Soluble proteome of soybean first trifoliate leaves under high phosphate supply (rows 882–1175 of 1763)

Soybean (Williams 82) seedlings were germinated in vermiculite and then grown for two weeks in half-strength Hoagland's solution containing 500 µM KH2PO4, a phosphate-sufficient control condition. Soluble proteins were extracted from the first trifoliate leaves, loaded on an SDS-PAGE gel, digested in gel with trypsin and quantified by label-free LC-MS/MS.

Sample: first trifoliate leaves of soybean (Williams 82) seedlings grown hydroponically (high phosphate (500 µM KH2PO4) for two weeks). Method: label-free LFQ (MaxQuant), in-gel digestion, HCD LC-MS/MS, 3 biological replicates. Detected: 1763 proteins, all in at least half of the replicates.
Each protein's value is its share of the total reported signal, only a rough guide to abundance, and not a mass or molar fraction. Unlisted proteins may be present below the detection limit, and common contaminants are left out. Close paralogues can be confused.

I1KMT1 (small monomeric GTPase): 79 ppm; GLYMA_20G089400 (Eukaryotic translation initiation factor 3 subunit M): 79 ppm; K7LM62 (2-isopropylmalate synthase): 79 ppm; I1MAR9 (Fibronectin type III-like domain-containing protein): 79 ppm; GLYMA_04G032600 (Glucose-6-phosphate isomerase): 79 ppm; LOC100305517 (Glutaredoxin): 79 ppm; Q43443 (Phosphoinositide phospholipase C): 79 ppm; GLYMA_20G211200 (Pyruvate kinase): 78 ppm.
P39657 (RuBisCO-associated protein): 78 ppm; I1J9R9 (FAD-binding domain-containing protein): 78 ppm; C6T5E0 (Uncharacterized protein): 78 ppm; I1KIU3 (AB hydrolase-1 domain-containing protein): 78 ppm; LOC100810258 (allantoinase): 78 ppm; LOC100819758 (L-ascorbate oxidase): 78 ppm; GmSGT2 (Soyasapogenol B glucuronide galactosyltransferase): 78 ppm; LOC100779764 (Large ribosomal subunit protein uL4 C-terminal domain-containing protein): 77 ppm.
A0A0R4J5Q8 (Subtilisin-like protease): 77 ppm; GLYMA_07G219500 (40S ribosomal protein S17): 77 ppm; LOC100802847 (Glyoxylate/succinic semialdehyde reductase 1): 77 ppm; LOC100797501 (acetylornithine transaminase): 77 ppm; LOC100817799 (Cytochrome c domain-containing protein): 77 ppm; Q42806 (Pyruvate kinase, cytosolic isozyme): 77 ppm; I1JPD6 (Eukaryotic translation initiation factor 3 subunit A): 77 ppm; I1L3P6 (T-complex protein 1 subunit gamma): 76 ppm.
I1KVL0 (40S ribosomal protein S12): 76 ppm; I1JGA5 (Thioredoxin reductase): 76 ppm; LOC100819843 (UDP-glucuronate decarboxylase): 76 ppm; I1KYX0 (Uncharacterized protein): 76 ppm; GLYMA_07G125900 (Acid phosphatase): 76 ppm; C6TFP4 (NTF2 domain-containing protein): 76 ppm; C6TE07 (AAA+ ATPase domain-containing protein): 76 ppm; I1LXK6 (Heat shock 70 kDa protein 17): 76 ppm.
C6T0U9 (DUF538 domain-containing protein): 75 ppm; LOC100806837 (Coatomer subunit delta): 75 ppm; GLYMA_10G184900 (Ureidoglycolate hydrolase): 75 ppm; LOC100817823 (NADP-dependent oxidoreductase domain-containing protein): 75 ppm; I1NAM9 (Uncharacterized protein): 75 ppm; I1LGM1 (Uncharacterized protein): 75 ppm; LOC100787483 (Glycosyltransferase): 75 ppm; LOC100817941 (26S proteasome non-ATPase regulatory subunit 1 homolog): 75 ppm.
GLYMA_03G244700 (Proteasome subunit beta): 75 ppm; GLYMA_18G299700 (Uncharacterized protein): 74 ppm; GLYMA_01G127200 (Dirigent protein): 74 ppm; I1M6S4 (peptide-methionine (S)-S-oxide reductase): 74 ppm; GLYMA_11G150300 (Dirigent protein): 74 ppm; GLYMA_07G273700 (Uncharacterized protein): 74 ppm; LOC100803116 (DJ-1/PfpI domain-containing protein): 74 ppm; I1K0U9 (Uncharacterized protein): 74 ppm.
I1LQ58 (Dolichyl-diphosphooligosaccharide--protein glycosyltransferase 48 kDa subunit): 73 ppm; I1L702 (Protein FATTY ACID EXPORT 3, chloroplastic): 73 ppm; GLYMA_15G271200 (Small ribosomal subunit protein cS22): 73 ppm; LOC100809452 (Glucose-6-phosphate isomerase): 73 ppm; I1J5B4 (threonine--tRNA ligase): 73 ppm; GLYMA_19G249000 (Peptidyl-prolyl cis-trans isomerase): 72 ppm; CYP93E1 (Beta-amyrin 24-hydroxylase): 72 ppm; GLYMA_09G139200 (Remorin): 72 ppm.
nad7 (NADH dehydrogenase subunit 7): 72 ppm; C6T125 (DUF7148 domain-containing protein): 72 ppm; I1NJC3 (Selenoprotein O): 72 ppm; LOC100796207 (Leucine-rich repeat-containing N-terminal plant-type domain-containing protein): 72 ppm; GLYMA_01G173300 (Glucose-6-phosphate 1-epimerase): 72 ppm; GLYMA_04G133100 (MGS-like domain-containing protein): 71 ppm; LOC100802258 (tryptophan synthase): 71 ppm; GLYMA_13G231300 (Uncharacterized protein): 71 ppm.
I1L7M8 (Long-chain-fatty-acid--CoA ligase): 71 ppm; ANNEXIN (Annexin): 71 ppm; GLYMA_02G018000 (UDP-glucuronate decarboxylase): 70 ppm; nad9 (NADH dehydrogenase subunit 9): 70 ppm; I1LW74 (AMP-dependent synthetase/ligase domain-containing protein): 70 ppm; GLYMA_09G114000 (Outer envelope pore protein 24, chloroplastic): 69 ppm; I1K5F3 (Plastid lipid-associated protein/fibrillin conserved domain-containing protein): 69 ppm; LOC100775287 (Serpin domain-containing protein): 69 ppm.
MMP2 (Peptidase metallopeptidase domain-containing protein): 69 ppm; A0A0R4J3E9 (RRM domain-containing protein): 69 ppm; GLYMA_12G039900 (Nascent polypeptide-associated complex subunit beta): 69 ppm; I1KIE4 (Short-chain dehydrogenase/reductase): 69 ppm; A0A0R0KIX6 (PsbP C-terminal domain-containing protein): 68 ppm; I1MUX8 (Acid beta-fructofuranosidase): 68 ppm; GLYMA_06G094400 (14-3-3 protein SGF14j): 68 ppm; LOC100813325 (Divinyl chlorophyllide a 8-vinyl-reductase, chloroplastic): 68 ppm.
LOC100814341 (Protein THYLAKOID FORMATION1, chloroplastic): 68 ppm; LOC100805680 (Uncharacterized protein): 68 ppm; I1J7I5 (Uncharacterized protein): 68 ppm; K7KI86 (Aminopeptidase): 68 ppm; I1LQ64 (4-hydroxy-3-methylbut-2-enyl diphosphate reductase): 67 ppm; GLYMA_19G177200 (glutathione transferase): 67 ppm; LOC100780934 (red chlorophyll catabolite reductase): 67 ppm; I1J4I1 (Phosphotransferase): 67 ppm.
I1JAF7 (Beta-adaptin-like protein): 67 ppm; C6T942 (Cinnamyl-alcohol dehydrogenase): 67 ppm; GLYMA_11G078700 (3-dehydroquinate synthase, chloroplastic): 67 ppm; I1KJ84 (dihydropyrimidine dehydrogenase (NADP(+))): 66 ppm; I1KTY9 (Sulfurtransferase): 66 ppm; GLYMA_09G235400 (plant cystathionine gamma-synthase): 66 ppm; I1K0L7 (transaldolase): 66 ppm; LOC100781249 (Subtilisin-like protease): 66 ppm.
LOC100790895 (Carboxypeptidase): 66 ppm; GLYMA_10G061000 (Thaumatin-like protein): 65 ppm; I1LD62 (Uncharacterized protein): 65 ppm; LOC100795966 (NAD-dependent epimerase/dehydratase domain-containing protein): 65 ppm; CYP77A3 (Cytochrome P450 77A3): 65 ppm; LOC100818028 (transketolase): 65 ppm; LOC100780873 (Glutamine synthetase): 65 ppm; I1LNP0 (CRAL-TRIO domain-containing protein): 65 ppm.
LOC100800029 (Plastid lipid-associated protein/fibrillin conserved domain-containing protein): 65 ppm; LOC100806533 (mannosyl-glycoprotein endo-beta-N-acetylglucosaminidase): 65 ppm; LOC100788017 (UDP-arabinopyranose mutase): 64 ppm; GLYMA_17G046500 (Peroxiredoxin Q, chloroplastic): 64 ppm; I1MQS8 (Uncharacterized protein): 64 ppm; LOC100814676 (Acetylornithine deacetylase): 64 ppm; I1JU51 (Rieske domain-containing protein): 64 ppm; I1M5P8 (ABC transporter domain-containing protein): 64 ppm.
I1NFH4 (Dihydrolipoamide acetyltransferase component of pyruvate dehydrogenase complex): 64 ppm; A0A0R0EC46 (Fructose-1,6-bisphosphatase, cytosolic): 64 ppm; I1JI22 (mannose-1-phosphate guanylyltransferase): 64 ppm; LOC100804691 (Eukaryotic translation initiation factor 3 subunit L): 63 ppm; H4 (G.max mRNA from stress-induced gene (H4)): 63 ppm; I1LIK8 (isoleucine--tRNA ligase): 63 ppm; GLYMA_18G196000 (acetyl-CoA carboxytransferase): 63 ppm; LOC100527917 (Outer envelope pore protein 21, chloroplastic): 63 ppm.
K7LIK2 (Carboxypeptidase): 63 ppm; LOC100806381 (Serine protease EDA2): 63 ppm; LOC100785602 (Aspartic proteinase): 63 ppm; LOC100800733 (Alpha/beta hydrolase fold-3 domain-containing protein): 63 ppm; LOC100801677 (Short-chain dehydrogenase/reductase): 63 ppm; I1JU62 (Transmembrane 9 superfamily member): 62 ppm; K7KU93 (isoamylase): 62 ppm; GLYMA_05G037500 (1-deoxy-D-xylulose-5-phosphate reductoisomerase): 62 ppm.
A0A0R0G385 (Chlorophyll a-b binding protein, chloroplastic): 62 ppm; B0M1A6 (Betaine aldehyde dehydrogenase): 62 ppm; GLYMA_16G043400 (Apyrase): 62 ppm; GmCSyGT1 (UDP glucuronic acid:soyasapogenol glucuronosyltransferase): 62 ppm; I1JY87 (4-alpha-glucanotransferase): 62 ppm; LOC100803720 (PCI domain-containing protein): 62 ppm; LOC100802518 (alpha-glucosidase): 61 ppm; C6TMI4 (Proton gradient regulation 5): 61 ppm.
LOC100807408 (AAA+ ATPase domain-containing protein): 61 ppm; K7LT03 (ATP-dependent Clp protease proteolytic subunit): 61 ppm; LOC100789895 (GST N-terminal domain-containing protein): 61 ppm; GLYMA_08G042400 (Histidine--tRNA ligase, cytoplasmic): 61 ppm; LOC100813963 (V-type proton ATPase subunit C): 61 ppm; LOC100790223 (Protein disulfide-isomerase): 60 ppm; I1KAJ5 (Alcohol dehydrogenase): 60 ppm; GLYMA_03G123100 (PsbP C-terminal domain-containing protein): 60 ppm.
LOC100527321 (50S ribosomal protein L21, chloroplastic): 60 ppm; LOC100811719 (Cysteine proteinase): 60 ppm; C6TEP8 (Porphobilinogen deaminase, chloroplastic): 60 ppm; LOC100813501 (Obg-like ATPase 1): 59 ppm; I1JU07 (J domain-containing protein): 59 ppm; G0T435 (Purple acid phosphatase): 59 ppm; GLYMA_18G029800 (MPN domain-containing protein): 59 ppm; GLYMA_18G026000 (Clathrin heavy chain): 59 ppm.
GLYMA_10G137800 (Protein translocase subunit SecA): 59 ppm; A0A0R0FM59 (Glucose-6-phosphate 1-dehydrogenase): 59 ppm; GLYMA_10G222100 (Light-harvesting complex-like protein OHP2, chloroplastic): 59 ppm; LOC100793450 (Proline iminopeptidase): 59 ppm; LOC100816053 (Glycosyltransferase): 58 ppm; C6SWD5 (Glutaredoxin domain-containing protein): 58 ppm; GLYMA_17G002400 (2-C-methyl-D-erythritol 4-phosphate cytidylyltransferase, chloroplastic): 58 ppm; I1KY39 (Citrate synthase): 58 ppm.
GLYMA_11G152400 (NAD(P)H dehydrogenase (quinone)): 58 ppm; C6SWL4 (Uncharacterized protein): 58 ppm; LOC100819222 (NADH-cytochrome b5 reductase): 57 ppm; I1LA47 (Eukaryotic translation initiation factor 3 subunit E): 57 ppm; GLYMA_14G067000 (Ribulose bisphosphate carboxylase/oxygenase activase, chloroplastic): 57 ppm; LOC100809416 (Ketoreductase domain-containing protein): 57 ppm; C6TCX5 (ERBB-3 BINDING PROTEIN 1): 57 ppm; A0A0R4J4D2 (Enoyl reductase (ER) domain-containing protein): 57 ppm.
LOC100805227 (Carboxypeptidase): 57 ppm; AG1 (Arginase): 57 ppm; LOC100805028 (Carboxypeptidase): 57 ppm; I1L2C2 (Transmembrane 9 superfamily member): 56 ppm; GLYMA_08G341600 (Uncharacterized protein): 56 ppm; Q6TXD0 (3-ketoacyl-CoA thiolase): 56 ppm; GLYMA_13G072500 (Nudix hydrolase domain-containing protein): 56 ppm; C6T2V2 (NAD(P)H-quinone oxidoreductase subunit L, chloroplastic): 56 ppm.
GLYMA_19G030800 (Uncharacterized protein): 56 ppm; ndhF (NAD(P)H-quinone oxidoreductase subunit 5, chloroplastic): 56 ppm; GLYMA_06G249300 (PPIase cyclophilin-type domain-containing protein): 56 ppm; GLYMA_15G051500 (Fibronectin type III-like domain-containing protein): 56 ppm; GLYMA_05G238000 (40S ribosomal protein S7): 56 ppm; LOC100818258 (Subtilisin-like protease): 56 ppm; LOC100782820 (Malate synthase): 55 ppm; LOC100812934 (RRM domain-containing protein): 55 ppm.
LOC100778237 (Xyloglucan endotransglucosylase/hydrolase): 55 ppm; LOC100807798 (NADP-dependent oxidoreductase domain-containing protein): 55 ppm; I1JYL3 (Probable 6-phosphogluconolactonase): 55 ppm; LOC100800826 (5'-nucleotidase): 55 ppm; LOC100170756 (Uncharacterized protein): 55 ppm; A0A0R0K188 (D-cysteine desulfhydrase): 55 ppm; I1JUJ2 (PsbP C-terminal domain-containing protein): 55 ppm; I1MDY6 (Uncharacterized protein): 55 ppm.
C6SZS1 (60S ribosomal protein L21): 55 ppm; LOC100813859 (Nodulin-related protein 1): 54 ppm; LOC100817394 (Eukaryotic translation initiation factor 3 subunit B): 54 ppm; LOC100499879 (Thioredoxin): 54 ppm; LOC100795779 (Fungal lipase-type domain-containing protein): 54 ppm; I1MLU4 (RRM domain-containing protein): 54 ppm; I1K3S7 (Subtilisin-like protease): 54 ppm; K7MQT5 (Imidazole glycerol phosphate synthase hisHF): 54 ppm.
PMM (Phosphomannomutase): 54 ppm; I1NF29 (Prolyl endopeptidase): 54 ppm; I1NE45 (Lipoxygenase): 54 ppm; LOC100804856 (Insulin-degrading enzyme-like 1, peroxisomal): 54 ppm; I1M3H7 (Photosynthetic NDH subunit of lumenal location 3, chloroplastic): 54 ppm; I1K6Q2 (Omega-hydroxypalmitate O-feruloyl transferase): 54 ppm; I1JIH4 (protein disulfide-isomerase): 54 ppm; C6ZHS4 (Eukaryotic translation initiation factor 5A): 54 ppm.
I1M1I0 (ABC-type xenobiotic transporter): 54 ppm; LOC100797040 (Glutathione hydrolase): 54 ppm; LOC100782594 (Translocase of chloroplast): 53 ppm; I1KCP1 (Plasma membrane ATPase): 53 ppm; GLYMA_04G107900 (UspA domain-containing protein): 53 ppm; GLYMA_17G039100 (S-adenosylmethionine synthase): 53 ppm; I1J414 (Armadillo-like repeats domain-containing protein): 53 ppm; GLYMA_03G172700 (inorganic diphosphatase): 53 ppm.
I1JA26 (3-hydroxy-3-methylglutaryl coenzyme A synthase): 53 ppm; I1J597 (Carbonic anhydrase): 53 ppm; A0A0R0IZU0 (UBA domain-containing protein): 53 ppm; LOC100807224 (Glycosyltransferase): 53 ppm; C6T4I7 (Ribosomal protein L19): 53 ppm; A0A0R4J2Y5 (CP12 domain-containing protein): 53 ppm; RAB2 (Guanine nucleotide regulatory protein): 52 ppm; K7MEB2 (Methionine S-methyltransferase): 52 ppm.
GLYMA_07G001300 (Terpene cyclase/mutase family member): 52 ppm; GST (Glutathione S-transferase): 52 ppm; GLYMA_09G077600 (Large ribosomal subunit protein uL18c): 52 ppm; I1JDN1 (ATP-dependent Clp protease proteolytic subunit): 52 ppm; C6TID5 (Uncharacterized protein): 52 ppm; I1JSG1 (Nucleoside phosphorylase domain-containing protein): 52 ppm; I1MRC4 (Inosine/uridine-preferring nucleoside hydrolase domain-containing protein): 51 ppm; I1LWX5 (sulfate adenylyltransferase): 51 ppm.
LOC100803331 (Strictosidine synthase conserved region domain-containing protein): 51 ppm; K7LLW8 (Uncharacterized protein): 51 ppm; I1MXJ1 (Subtilisin-like protease): 51 ppm; I1KSG4 (NAD(P)-binding domain-containing protein): 51 ppm; GLYMA_11G201200 (NAD(P)H-quinone oxidoreductase subunit N, chloroplastic): 51 ppm; A0A0R0HE95 (Importin N-terminal domain-containing protein): 51 ppm; GLYMA_09G011100 (Inositol-1-monophosphatase): 51 ppm; I1JI75 (Peptidase M50 domain-containing protein): 51 ppm.
LOC100306628 (Protein HHL1, chloroplastic): 51 ppm; LOC100777600 (AIG1-type G domain-containing protein): 51 ppm; C6TGS1 (GST C-terminal domain-containing protein): 50 ppm; I1JYL5 (Cytochrome b5 heme-binding domain-containing protein): 50 ppm; LOC100798328 (Branched-chain-amino-acid aminotransferase): 50 ppm; LOC100798975 (Aldose 1-epimerase): 50 ppm; A0A0R0GYR7 (RRM domain-containing protein): 50 ppm; K7KHC3 (Probable alanine--tRNA ligase, chloroplastic): 50 ppm.
A0A0R0HJR9 (Large ribosomal subunit protein bL17c): 50 ppm; I1MT17 (Carboxypeptidase): 50 ppm; GLYMA_10G285000 (Thioredoxin domain-containing protein): 50 ppm; I1K335 (NAD(P)-binding domain-containing protein): 50 ppm; GLYMA_03G230600 (DUF538 family protein): 50 ppm; I1NHF4 (Chorismate synthase): 50 ppm; CYP24 (Peptidyl-prolyl cis-trans isomerase): 50 ppm; I1K5F0 (Tr-type G domain-containing protein): 50 ppm.
LOC100782717 (K Homology domain-containing protein): 49 ppm; I1KQC9 (Glutamyl-tRNA(Gln) amidotransferase subunit B, chloroplastic/mitochondrial): 49 ppm; LOC100776009 (Mce/MlaD domain-containing protein): 49 ppm; I1MHH1 (aldehyde dehydrogenase (NAD(+))): 49 ppm; A0A0R0F3E9 (Xaa-Pro aminopeptidase P): 49 ppm; K7MVE6 (glucan endo-1,3-beta-D-glucosidase): 49 ppm; Q56GA2 (Gamma-tocopherol methyltransferase): 49 ppm; I1KR53 (Fibronectin type III-like domain-containing protein): 49 ppm.
LOC100784434 (Phospholipase D): 49 ppm; I1L1Q4 (Cysteine proteinase): 49 ppm; GLYMA_18G270600 (Receptor-like kinase): 49 ppm; I1K0E1 (Glucose-methanol-choline oxidoreductase N-terminal domain-containing protein): 48 ppm; ALDH3I1 (Aldehyde dehydrogenase): 48 ppm; I1M4W2 (Actin): 48 ppm; LOC100810328 (Protein TIC110, chloroplastic): 48 ppm; K7KHU1 (ornithine carbamoyltransferase): 48 ppm.
I1JPP8 (histidine--tRNA ligase): 48 ppm; GLYMA_11G035200 (Acyl-coenzyme A oxidase): 48 ppm; ndhA (NAD(P)H-quinone oxidoreductase subunit 1, chloroplastic): 48 ppm; I1KI92 (Phospholipid/glycerol acyltransferase domain-containing protein): 48 ppm; GLYMA_10G069800 (Lysine--tRNA ligase): 48 ppm; K7M864 (Tyrosine--tRNA ligase): 48 ppm; I1M8A1 (50S ribosomal protein L31): 48 ppm; LOC100305723 (NADH dehydrogenase [ubiquinone] 1 beta subcomplex subunit 9): 48 ppm.
I1M9S1 (Plasma membrane ATPase): 48 ppm; LOC100813682 (Enoyl reductase (ER) domain-containing protein): 48 ppm; A0A0R0H3J8 (MAR-binding filament-like protein 1-1): 48 ppm; I1M6L0 (Uncharacterized protein): 48 ppm; Gm (Protein disulfide-isomerase): 48 ppm; I1LV79 (Translocon Sec61/SecY plug domain-containing protein): 47 ppm; C6TAN4 (protein-synthesizing GTPase): 47 ppm; I1J9N4 (Ras-related protein RABH1b): 47 ppm.
LOC100306181 (Uncharacterized protein): 47 ppm; GLYMA_13G196500 (NAD(P)H dehydrogenase (quinone)): 47 ppm; GLYMA_06G005600 (Nucleoside phosphorylase domain-containing protein): 47 ppm; cob (Cytochrome b): 47 ppm; GSTL3 (Lambda class glutathione S-transferase): 47 ppm; LOC100812151 (P-type Ca(2+) transporter): 47 ppm.